Title: Proteins co-purifying with FLAG-tagged wild-type PALB2 from etoposide-treated human MDA-MB-231 cells

PALB2 links BRCA1 to BRCA2 and is needed to load the RAD51 recombinase during homologous recombination repair of DNA double-strand breaks. FLAG-tagged wild-type PALB2 was expressed in MDA-MB-231 breast cancer cells exposed to etoposide, a topoisomerase II poison that causes double-strand breaks. Anti-FLAG pull-downs were compared with control pull-downs from treated cells without the tagged bait.

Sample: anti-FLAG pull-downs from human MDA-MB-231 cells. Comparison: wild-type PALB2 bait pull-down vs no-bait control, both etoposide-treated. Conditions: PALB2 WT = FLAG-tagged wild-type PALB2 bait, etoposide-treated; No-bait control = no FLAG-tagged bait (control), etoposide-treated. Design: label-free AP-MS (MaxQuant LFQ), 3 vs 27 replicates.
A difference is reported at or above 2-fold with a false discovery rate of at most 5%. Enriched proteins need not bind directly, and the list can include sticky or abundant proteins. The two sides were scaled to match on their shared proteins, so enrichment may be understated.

Of 1165 proteins tested, 2 were enriched.

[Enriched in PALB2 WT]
- MORF4L1 – Mortality factor 4-like protein 1 | 1500×, q=8e-05
- PALB2 – Partner and localizer of BRCA2 | 490×, q=0.02

MORF4L1 (MRG15), a chromodomain protein that binds PALB2 and helps it reach damaged chromatin, is enriched even more strongly than the bait itself. BRCA1 and BRCA2, PALB2's best-known partners, are not among the enriched proteins.